# Staphylococcus aureus femA – Aminoacyltransferase FemA

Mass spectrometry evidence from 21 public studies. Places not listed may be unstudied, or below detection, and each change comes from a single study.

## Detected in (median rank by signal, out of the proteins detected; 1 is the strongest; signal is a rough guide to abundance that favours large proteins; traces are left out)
  cultured cells — no. 320 of 1400 (19 studies, middle half 240 to 400)

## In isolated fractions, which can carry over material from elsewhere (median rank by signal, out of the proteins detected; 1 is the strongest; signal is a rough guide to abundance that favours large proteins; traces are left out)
  cultured cells, insoluble fraction — no. 150 of 600 (1 study)

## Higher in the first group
  growth in milk vs growth on bovine serum [Staphylococcus aureus JE2 (MRSA) cultures grown on agar]: 1.7-fold (n=5)

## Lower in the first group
  monensin-resistant mutant 2 vs susceptible parent strain [Staphylococcus aureus USA300 JE2 strains grown in Mueller-Hinton broth]: 1.4-fold (n=2)
  monensin-resistant mutant 4 vs susceptible parent strain [Staphylococcus aureus USA300 JE2 strains grown in Mueller-Hinton broth]: 1.3-fold (n=2)
  16 h vs 3 h of growth [cells of Staphylococcus aureus USA300 LAC grown in TSB]: 1.7-fold (n=4)